Title: Rattus norvegicus Tmem245 (Transmembrane protein 245)

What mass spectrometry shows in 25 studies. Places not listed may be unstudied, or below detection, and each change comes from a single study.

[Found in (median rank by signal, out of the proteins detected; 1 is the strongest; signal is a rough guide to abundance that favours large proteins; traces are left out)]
- blood | no. 430 of 1400 (1 study)
- spinal cord | no. 2700 of 6600 (3 studies, 2200 to 3700)
- heart | no. 3000 of 6500 (2 studies, 2600 to 3400)
- INS-1 832/13 cells | no. 2100 of 3200 (1 study)
- trigeminal ganglion | no. 2700 of 4800 (1 study)
- cultured neuronal cells | no. 3100 of 6300 (1 study)
- INS-1 cells | no. 2900 of 5000 (1 study)
- INS-1E cells | no. 4200 of 10000 (1 study)
- R28 cells | no. 2700 of 4200 (1 study)
- left atrium | no. 3300 of 5600 (1 study)
- bone marrow mesenchymal stromal cells | no. 3800 of 7300 (1 study)
- NR8383 cells | no. 3800 of 6000 (1 study)
- kidney | no. 4300 of 7600 (2 studies, 3500 to 5000)
- primitive heart tube | no. 4300 of 7100 (1 study)
- kidney tubules | no. 3900 of 5900 (1 study)
- right atrium | no. 3900 of 5700 (1 study)
- hippocampus | no. 4700 of 8000 (3 studies, 2900 to 4900)
- neurointermediate lobe of pituitary | no. 4600 of 7400 (2 studies, 4000 to 5200)

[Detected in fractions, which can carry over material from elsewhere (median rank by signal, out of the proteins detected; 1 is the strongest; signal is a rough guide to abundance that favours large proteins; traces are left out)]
- INS-1E cells, membranes | no. 2700 of 9300 (1 study)

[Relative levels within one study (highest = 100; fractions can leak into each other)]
- fractions of INS-1E cells: membranes 100, whole 57, nucleus 22

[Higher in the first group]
- angiotumoroids of primary rat breast tumor cells co-cultured with adipose-derived microvascular fragments in low-attachment culture vs spheroids of primary rat breast tumor cells grown in low-attachment culture; angiotumoroid (tumor cells plus microvascular fragments) vs tumor cell spheroid: 1.9× (n=4)
- angiotumoroids of primary rat breast tumor cells co-cultured with adipose-derived microvascular fragments in low-attachment culture vs spheroids of rat adipose-derived microvascular fragments grown in low-attachment culture; angiotumoroid (tumor cells plus microvascular fragments) vs microvascular fragment spheroid: 1.7× (n=4)

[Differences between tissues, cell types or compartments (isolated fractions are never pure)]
- Rattus norvegicus INS-1E cells; nucleus vs total lysate: 2.5× lower (n=3)

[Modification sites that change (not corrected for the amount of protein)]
- S16 phosphorylation (D3ZXD8): differentiated rat L6 myotubes; hyperosmotic stress vs untreated: 2.4× lower (n=3)
- S327 phosphorylation (D3ZXD8): differentiated rat L6 myotubes; hyperosmotic stress vs untreated: 2.3× lower (n=3)